Zinc finger protein 219 (Zfp219) in Rattus norvegicus

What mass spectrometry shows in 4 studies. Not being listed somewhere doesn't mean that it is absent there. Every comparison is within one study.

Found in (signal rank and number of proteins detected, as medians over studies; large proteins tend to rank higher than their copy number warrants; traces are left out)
  heart primordium: rank 3300 of 7200 (1 study)
  atrial cardiomyocytes: rank 2700 of 4400 (1 study)
  primitive heart tube: rank 4400 of 7100 (1 study)
  INS-1E cells: rank 6400 of 10000 (1 study)

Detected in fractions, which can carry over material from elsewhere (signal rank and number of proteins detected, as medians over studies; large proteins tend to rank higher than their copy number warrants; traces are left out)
  INS-1E cells, nucleus: rank 2100 of 9300 (1 study)

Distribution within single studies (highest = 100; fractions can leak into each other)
  fractions of INS-1E cells: nucleus 100, membranes 16, whole 9, cytoplasm 2

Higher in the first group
  NHE6 knockout vs wild type — hippocampus of young (1.5-month-old) male rats — 1.3× (n=7)

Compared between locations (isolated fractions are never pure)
  nucleus vs total lysate — Rattus norvegicus INS-1E cells — 9.8× higher (n=3)